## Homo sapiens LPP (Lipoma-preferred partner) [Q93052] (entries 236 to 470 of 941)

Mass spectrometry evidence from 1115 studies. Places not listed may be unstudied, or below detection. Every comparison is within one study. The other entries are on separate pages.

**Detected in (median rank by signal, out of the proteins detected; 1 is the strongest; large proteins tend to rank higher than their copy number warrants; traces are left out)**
osteoblasts; rank 1400 of 7100 (1 study)
proximal colon; rank 660 of 1600 (1 study)
distal colon; rank 660 of 1600 (1 study)
C-28/I2 cells; rank 1000 of 3800 (1 study)
iPSC-derived astrocytes (Homo sapiens with JC polyomavirus); rank 1500 of 7600 (1 study)
thyroid gland; rank 1100 of 4100 (2 studies, 1000 to 1100)
NCI-H292 cells; rank 1300 of 6000 (1 study)
MRC-5 cells; rank 830 of 2400 (2 studies, 560 to 1100)
astrocytes; rank 1100 of 4000 (3 studies, 970 to 1600)
ACHN cells; rank 990 of 3400 (1 study)
HPNE cells; rank 1200 of 4900 (1 study)
DKFZ-BT40 cells; rank 1300 of 5600 (1 study)
SK-N-SH cells (Homo sapiens with Japanese encephalitis virus); rank 970 of 3200 (1 study)
cardiac fibroblasts; rank 980 of 3200 (2 studies, 780 to 1200)
cytotrophoblast progenitor cells; rank 930 of 2900 (1 study)
PL45 cells; rank 870 of 2500 (1 study)
epidermis of skin equivalent; rank 1100 of 3700 (1 study)
iPSC-derived cardiomyocytes; rank 1200 of 4600 (8 studies, middle half 1000 to 1600)
adipose-derived stem cells; rank 970 of 3100 (1 study)
embryonic stem cells; rank 1500 of 7200 (5 studies, 940 to 3200)
MCF7 and T47D cells; rank 1500 of 7400 (1 study)
N/TERT keratinocytes; rank 1200 of 4700 (1 study)
HFFF2 cells (Homo sapiens with Human betaherpesvirus 5); rank 1500 of 6800 (1 study)
SK-N-SH cells (Homo sapiens with West Nile virus); rank 1000 of 3200 (1 study)
A431/CCKBR cells; rank 1000 of 3500 (1 study)
HUVEC-CS cells; rank 1400 of 5900 (1 study)
HPAF-II cells; rank 920 of 2700 (3 studies, 670 to 1300)
mature monocyte-derived dendritic cells; rank 1100 of 3800 (1 study)
induced hepatocytes; rank 1400 of 5900 (1 study)
NCM460 cells; rank 650 of 1300 (1 study)
glioblastoma tumor; rank 1000 of 3100 (1 study)
jejunal enteroids; rank 1500 of 6700 (1 study)
breast tumor; rank 1100 of 3700 (8 studies, middle half 1000 to 1200)
WI-38 cells; rank 900 of 2500 (1 study)
mural thrombus; rank 750 of 1700 (1 study)
umbilical vein endothelial cells; rank 1400 of 5600 (4 studies, 730 to 2500)
astrocytes (Homo sapiens with Severe acute respiratory syndrome coronavirus 2); rank 1400 of 5600 (1 study)
pancreatic duct-like organoids; rank 1300 of 5200 (2 studies, 1000 to 1600)
LM2 cells; rank 1600 of 7400 (1 study)
H441 cells; rank 1600 of 7600 (3 studies, 530 to 2000)
DAOY cells; rank 1400 of 5900 (2 studies, 1100 to 1700)
SNU-C5 cells (Homo sapiens with Escherichia coli); rank 1800 of 9100 (1 study)
cultured breast cell line; rank 1500 of 6900 (1 study)
decidua; rank 800 of 1900 (1 study)
metastatic tumor; rank 840 of 2100 (1 study)
terminal ileum; rank 720 of 1500 (1 study)
PNT1A cells; rank 1300 of 5300 (1 study)
AsPC-1 cells; rank 1200 of 4000 (3 studies, 1000 to 1300)
RERF-LC-KJ cells; rank 1100 of 3300 (1 study)
HK-2 cells (Homo sapiens with Severe acute respiratory syndrome coronavirus 2); rank 1200 of 4300 (1 study)
monocyte-derived mature dendritic cells (Homo sapiens with Human alphaherpesvirus 1); rank 1200 of 3900 (1 study)
Caco-2 cells (Homo sapiens with Severe acute respiratory syndrome coronavirus 2); rank 1300 of 5100 (4 studies, 1200 to 2200)
ascending colon; rank 900 of 2300 (1 study)
pancreas; rank 1100 of 3600 (6 studies, 880 to 1800)
monocyte-derived mature dendritic cells (Homo sapiens with Human alphaherpesvirus 2); rank 1200 of 3900 (1 study)
SNU-C5 cells; rank 1700 of 8000 (1 study)
HK-2 cells; rank 1300 of 4600 (2 studies, 1100 to 1500)
monocyte-derived mature dendritic cells; rank 1200 of 3900 (1 study)
HaCaT cells; rank 1500 of 5800 (5 studies, 1200 to 4000)
skin organoid epidermis; rank 1600 of 7100 (1 study)
motor cortex; rank 1100 of 3000 (1 study)
placenta barrier model; rank 1600 of 7000 (1 study)
SK-N-SH cells; rank 1100 of 3300 (1 study)
bone marrow mesenchymal stem cells; rank 1400 of 5500 (2 studies, 1100 to 1800)
tonsil; rank 1400 of 5000 (1 study)
blood platelets; rank 990 of 2600 (4 studies, 770 to 1300)
T24 cells; rank 1700 of 7700 (2 studies, 1600 to 1900)
intestinal organoid monolayers (Homo sapiens with microbial community); rank 1600 of 6300 (1 study)
JHOC-5 cells; rank 1600 of 6900 (2 studies, 1600 to 1700)
myoblasts (Homo sapiens with Zika virus); rank 1100 of 3300 (1 study)
meningioma; rank 790 of 1600 (2 studies, 660 to 920)
MCF7-TR cells; rank 700 of 1300 (1 study)
bladder cancer cell lines; rank 1400 of 4900 (1 study)
bone marrow stromal cells; rank 1000 of 2800 (2 studies, 800 to 1300)
bronchial epithelial cells; rank 1300 of 4600 (2 studies, 570 to 2100)
lung adenocarcinoma cells; rank 1700 of 7100 (2 studies, 1300 to 2000)
TT cells; rank 1800 of 8100 (1 study)
SUIT-2.028 cells; rank 830 of 1700 (1 study)
BT-549 cells; rank 1700 of 7000 (3 studies, 1300 to 2600)
AGS cells; rank 1400 of 5300 (3 studies, 1300 to 1800)
Calu-3 cells; rank 1700 of 7400 (2 studies, 510 to 2900)
mature monocyte-derived dendritic cells (Homo sapiens with human herpesvirus 1); rank 1200 of 3800 (1 study)
mature monocyte-derived dendritic cells (Homo sapiens with human herpesvirus 2); rank 1200 of 3800 (1 study)
SW1710 cells; rank 1000 of 2500 (1 study)
LNCaP cells; rank 1400 of 5000 (8 studies, middle half 1100 to 1800)
iPSC-derived cardiomyocyte differentiation culture; rank 1300 of 4400 (1 study)
myoblasts; rank 1000 of 2700 (2 studies, 970 to 1100)
colorectal cancer organoids; rank 1600 of 6200 (3 studies, 920 to 2300)
sperm; rank 1200 of 3300 (8 studies, middle half 820 to 1400)
hTERT-BJ-5ta fibroblasts; rank 980 of 2300 (1 study)
pheochromocytoma cells; rank 1200 of 3600 (1 study)
liver; rank 1400 of 4700 (21 studies, middle half 1000 to 1600)
SU-DIPGXIII cells; rank 1000 of 2600 (1 study)
PC-3 cells; rank 1600 of 6400 (9 studies, middle half 1500 to 2300)
metastatic pancreatic ductal adenocarcinoma tumor; rank 1700 of 7000 (1 study)
MCF10A cells; rank 1500 of 5600 (9 studies, middle half 1300 to 2000)
skin tumor; rank 1700 of 6500 (1 study)
RPE1 cells; rank 1300 of 3800 (4 studies, 700 to 1700)
NCI-H2030 cells; rank 1600 of 5600 (2 studies, 1400 to 1700)
WM-266-4 cells; rank 1000 of 2500 (1 study)
SCC13 cells; rank 1400 of 4400 (1 study)
brain microvascular endothelial cells; rank 1500 of 4900 (5 studies, 1200 to 1600)
keratinocytes; rank 1300 of 4100 (6 studies, 630 to 2200)
HBEC3-KT cells; rank 1400 of 4600 (1 study)
induced pluripotent stem cells; rank 1800 of 7500 (16 studies, middle half 1500 to 2200)
astrocytes (Homo sapiens with Human immunodeficiency virus 1 with Severe acute respiratory syndrome coronavirus 2); rank 1600 of 5600 (1 study)
embryoid bodies; rank 1800 of 7200 (1 study)
EA.hy926 cells; rank 1900 of 7900 (2 studies, 1400 to 2300)
mature scar; rank 790 of 1400 (1 study)
lymph node; rank 950 of 2000 (1 study)
NUGC cells; rank 1000 of 2200 (1 study)
osteosarcoma cells; rank 1800 of 7100 (1 study)
glioblastoma cells; rank 1800 of 7200 (3 studies, 790 to 2200)
VL-17A cells; rank 1700 of 6100 (1 study)
exocrine pancreas parenchyma; rank 1100 of 2500 (1 study)
choroid plexus organoids; rank 1700 of 6300 (1 study)
SK-OV-3 cells; rank 1300 of 3900 (5 studies, 230 to 1900)
left ventricle myocardium; rank 1100 of 2700 (2 studies, 740 to 1500)
epidermal keratinocytes; rank 780 of 1300 (1 study)
lymph node perfusate; rank 830 of 1500 (1 study)
giant cell tumor of bone cells; rank 1800 of 7000 (1 study)
SK-MEL-147 cells; rank 1900 of 8000 (1 study)
Huh7 cells; rank 1800 of 7200 (11 studies, middle half 1100 to 3300)
prostate tumor xenograft; rank 840 of 1500 (1 study)
alveolar type 2 epithelial cells; rank 1100 of 2600 (1 study)
BT-20 cells; rank 1700 of 6000 (2 studies, 1200 to 2200)
VCaP cells; rank 1800 of 6300 (2 studies, 1500 to 2000)
OE19 cells; rank 1300 of 3200 (1 study)
SGBS preadipocytes; rank 1100 of 2600 (1 study)
92-1 cells; rank 1200 of 2900 (1 study)
thyroid; rank 1000 of 2000 (2 studies, 820 to 1200)
iPSC-derived macrophages; rank 1600 of 5300 (3 studies, 1300 to 2000)
OMM2.5 cells; rank 1300 of 3400 (1 study)
ileal surface epithelium; rank 730 of 1100 (1 study)
nasal epithelium ALI culture; rank 1500 of 4300 (1 study)
OVCAR-3 cells; rank 1900 of 7300 (3 studies, 1200 to 2700)
CFPAC-1 cells; rank 1100 of 2200 (2 studies, 850 to 1300)
nasal epithelium ALI culture (Homo sapiens with Severe acute respiratory syndrome coronavirus 2); rank 1500 of 4300 (1 study)
HMEC-1 cells; rank 1300 of 3300 (1 study)
bronchoalveolar lavage fluid; rank 1500 of 4600 (1 study)
H9 embryonic stem cells; rank 1500 of 4600 (1 study)
dermal interstitial fluid; rank 810 of 1300 (1 study)
WM239A cells; rank 1900 of 7200 (1 study)
EBC-1 cells; rank 1600 of 5000 (2 studies, 1300 to 1900)
A549 cells (Homo sapiens with Human adenovirus C serotype 5); rank 1700 of 5600 (1 study)
melanoma; rank 2000 of 7300 (3 studies, 1800 to 2200)
meninges; rank 1200 of 2800 (2 studies, 890 to 1500)
HT-1080 cells; rank 1600 of 5000 (5 studies, 950 to 2400)
primary hepatocytes; rank 1700 of 5400 (2 studies, 1600 to 1800)
AC16 cells; rank 1900 of 6500 (2 studies, 1600 to 2200)
microglia; rank 2000 of 7200 (1 study)
granulosa cells; rank 1500 of 4000 (4 studies, 1000 to 2300)
air-liquid interface bronchial epithelial cultures (Homo sapiens with Rhinovirus C); rank 1000 of 1900 (1 study)
pericytes (Homo sapiens with Severe acute respiratory syndrome coronavirus 2); rank 1900 of 6500 (1 study)
exocrine pancreas; rank 1800 of 5800 (2 studies, 1700 to 1900)
pericytes; rank 1900 of 6500 (1 study)
Capan-2 cells; rank 1200 of 2400 (3 studies, 1100 to 1300)
iPS cells; rank 2000 of 7100 (2 studies, 1400 to 2600)
HFFF-TERT fibroblasts (Homo sapiens with human cytomegalovirus); rank 1800 of 5800 (1 study)
THP-1 macrophages (Homo sapiens with Vaccinia virus); rank 2000 of 7200 (1 study)
pericytes (Homo sapiens with Human immunodeficiency virus 1 with Severe acute respiratory syndrome coronavirus 2); rank 1900 of 6500 (1 study)
THP-1 macrophages; rank 1700 of 4900 (9 studies, middle half 1400 to 2100)
peripheral blood mononuclear cells; rank 1900 of 6100 (4 studies, 1600 to 2800)
monocyte-derived macrophages; rank 1800 of 5700 (7 studies, 1300 to 2800)
placenta; rank 1200 of 2500 (1 study)
LS1034 cells; rank 2200 of 7900 (1 study)
Huh7 cells (Homo sapiens with Poliovirus); rank 1000 of 1800 (1 study)
epithelium overlying fibroblastic foci; rank 1200 of 2500 (1 study)
SK-BR-3 cells; rank 1800 of 5600 (3 studies, 810 to 2200)
myotubes; rank 1200 of 2500 (3 studies, 1000 to 1700)
Merkel cell carcinoma xenograft tumor (Homo sapiens with Mus musculus); rank 2500 of 11000 (1 study)
GSC456 glioblastoma stem cells; rank 2000 of 7000 (1 study)
urothelial tumoroids; rank 1500 of 3800 (1 study)
H226 cells; rank 1400 of 3100 (1 study)
bile duct; rank 1700 of 4600 (1 study)
CHME3 cells; rank 1500 of 3800 (1 study)
MKN cells; rank 1200 of 2200 (1 study)
tear fluid; rank 1400 of 3100 (4 studies, 1300 to 1500)
duodenum; rank 900 of 1300 (2 studies, 780 to 1000)
NBL-S cells; rank 1500 of 3900 (1 study)
medulloblastoma; rank 2200 of 7700 (2 studies, 1600 to 2700)
SUM159PT cells; rank 1900 of 5600 (5 studies, 1000 to 2200)
SK-MEL-239 cells; rank 1700 of 4700 (1 study)
22Rv1 cells; rank 1800 of 5100 (8 studies, middle half 1500 to 3000)
MDA-MB-231 cells; rank 1700 of 4600 (34 studies, middle half 1400 to 2300)
DKFZ-BT66 cells; rank 1900 of 5700 (1 study)
Panc-1 cells; rank 1900 of 5900 (7 studies, 780 to 2800)
craniopharyngioma; rank 1500 of 3600 (1 study)
pancreatic cancer cells; rank 2100 of 7000 (2 studies, 1800 to 2400)
tumor pericytes; rank 1900 of 5600 (1 study)
fibroblasts (Homo sapiens with Human betaherpesvirus 5); rank 2100 of 6900 (1 study)
hepatocytes; rank 1600 of 4100 (7 studies, 1200 to 2100)
kidney organoids; rank 1600 of 3800 (2 studies, 1400 to 1700)
OV81.2 cells; rank 2200 of 7200 (1 study)
ECRF24 cells; rank 1500 of 3300 (1 study)
OE33 cells; rank 1700 of 4600 (2 studies, 1400 to 2100)
patient-derived glioblastoma cells; rank 1600 of 4100 (1 study)
OECM-1 cells; rank 2100 of 6700 (1 study)
U2OS cells; rank 1900 of 5200 (18 studies, middle half 1100 to 2300)
A2780 cells; rank 2000 of 6100 (4 studies, 380 to 2600)
hepatocyte spheroids; rank 1500 of 3200 (3 studies, 1300 to 1500)
liver spheroids; rank 2000 of 5900 (1 study)
cardiac microtissue; rank 1500 of 3300 (1 study)
BT-474 cells; rank 2000 of 6100 (3 studies, 1600 to 2300)
urothelial tumor cells; rank 1600 of 3700 (1 study)
EGI-1 cells; rank 2000 of 5800 (1 study)
honeycomb cyst airway; rank 1600 of 3500 (1 study)
lung alveoli; rank 1100 of 1700 (1 study)
451Lu cells; rank 1700 of 4000 (1 study)
HPAC cells; rank 1300 of 2400 (3 studies, 1100 to 1300)
HGEK-16 gingival keratinocytes (Homo sapiens with Aggregatibacter aphrophilus with Aggregatibacter actinomycetemcomitans); rank 1500 of 3300 (1 study)
HCT-15 cells; rank 2100 of 5900 (2 studies, 900 to 3200)
SUIT-2 cells; rank 1300 of 2500 (1 study)
LNCaP AI cells; rank 2200 of 6700 (1 study)
skeletal muscle; rank 1500 of 2900 (6 studies, 1200 to 2200)
HFE cells; rank 1100 of 1700 (1 study)
dermal microvascular endothelial cells; rank 2200 of 6700 (2 studies, 2100 to 2400)
HaCaT cells (Homo sapiens with Human alphaherpesvirus 1); rank 2200 of 6600 (1 study)
Huh7 cells (Homo sapiens with Zika virus); rank 1200 of 1800 (1 study)
IGROV1 cells; rank 2000 of 5200 (1 study)
NIH:OVCAR-3 cells; rank 1900 of 4900 (1 study)
H1299 cells; rank 2400 of 7300 (3 studies, 1400 to 2400)
DLD-1 cells; rank 1700 of 3800 (9 studies, middle half 1400 to 1800)
MO3.13 cells; rank 1400 of 2600 (2 studies, 1100 to 1700)
amniotic fluid cells; rank 1400 of 2700 (1 study)
WPMY-1 cells; rank 1500 of 3100 (1 study)
oral squamous cell carcinoma; rank 1900 of 4600 (1 study)
olfactory bulb; rank 1500 of 3000 (2 studies, 1400 to 1700)
myocardium; rank 1500 of 2800 (1 study)
SW620 cells; rank 2300 of 6700 (4 studies, 1600 to 3600)
prostate tumor orthograft (Homo sapiens with Mus musculus); rank 1500 of 3000 (1 study)
oral squamous cell carcinoma tissue; rank 1200 of 1700 (1 study)
monocytes; rank 1600 of 3400 (2 studies, 1500 to 1800)
OVSAHO cells; rank 2000 of 5000 (1 study)
MCF-7 cells; rank 2000 of 5000 (25 studies, middle half 1800 to 2700)